## Tsc22d2 – TSC22 domain family, member 2 in Rattus norvegicus

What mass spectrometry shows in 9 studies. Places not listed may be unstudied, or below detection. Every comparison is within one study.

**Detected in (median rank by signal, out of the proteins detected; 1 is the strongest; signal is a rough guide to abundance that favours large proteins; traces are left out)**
- PC12 cells [#1800 of 3900 (1 study)]
- cardiomyocytes [#2200 of 4000 (1 study)]
- spermatids [#2800 of 4200 (1 study)]
- testis [#3300 of 5600 (1 study)]
- trigeminal ganglion [#3200 of 4800 (1 study)]
- spermatocytes [#3000 of 4300 (1 study)]
- hippocampus [#4600 of 7300 (2 studies, 3900 to 5300)]
- primitive heart tube [#4900 of 7100 (1 study)]

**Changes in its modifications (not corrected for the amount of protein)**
- T194 phosphorylation (A0A0G2K4L6): differentiated rat L6 myotubes | thapsigargin vs untreated | 4.8× higher (n=4)